**4-hydroxyphenylpyruvate dioxygenase (hpd), Pseudomonas putida [Q88HC7]**

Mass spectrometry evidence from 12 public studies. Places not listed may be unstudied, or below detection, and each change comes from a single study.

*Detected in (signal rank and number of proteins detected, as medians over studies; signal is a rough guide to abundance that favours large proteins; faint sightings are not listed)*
cultured cells | rank 540 of 2000 (12 studies, middle half 400 to 820)

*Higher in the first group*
p-coumarate added to D-alanine and L-malate vs D-alanine and L-malate alone — engineered Pseudomonas putida KT2440 strain grown in M9 minimal medium — 3.5x (n=3)
acetate vs glucose as carbon source — Pseudomonas putida KT2440 wild-type strain cultures — 3.3x (n=3)
1 g/L isoprenol vs glucose — Pseudomonas putida KT2440 wild-type cells carrying plasmid pTE518 — 1.6x (n=2)
2 g/L isoprenol vs glucose — Pseudomonas putida KT2440 wild-type cells carrying plasmid pTE518 — 1.7x (n=2)
24 h vs 8 h in deepwell plates — Pseudomonas putida KT2440 engineered strain 2595 — 5.3x (n=3)
48 h vs 8 h in deepwell plates — Pseudomonas putida KT2440 engineered strain 2595 — 6.3x (n=3); this study has 2 more such comparisons
acetate vs glucose as sole carbon source — rhamnolipid-producing Pseudomonas putida JAG1 (KT2440 derivative) cells grown in M9 mineral medium — 1.6x (n=5)

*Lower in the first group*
L-malate added to D-alanine vs D-alanine alone — engineered Pseudomonas putida KT2440 strain grown in M9 minimal medium — 1.7x (n=3)
CRISPRi PP_0368+PP_0437 vs control strain — Pseudomonas putida KT2440 CRISPRi strains engineered for isoprenol production — 2.8x (n=3)
CRISPRi PP_0368+PP_0751+PP_0812+PP_0815 vs control strain — Pseudomonas putida KT2440 CRISPRi strains engineered for isoprenol production — 1.7x (n=3)
CRISPRi PP_0368+PP_0751+PP_0812 vs control strain — Pseudomonas putida KT2440 CRISPRi strains engineered for isoprenol production — 2.7x (n=3)
CRISPRi PP_0368+PP_0751+PP_0813 vs control strain — Pseudomonas putida KT2440 CRISPRi strains engineered for isoprenol production — 2.7x (n=3); this study has 14 more such comparisons
0.5 uM PQQ vs DMSO, start-phase culture — Pseudomonas putida KT2440 cells — 6.5x (n=4)
50 uM PQQ vs DMSO, start-phase culture — Pseudomonas putida KT2440 cells — 6.8x (n=4)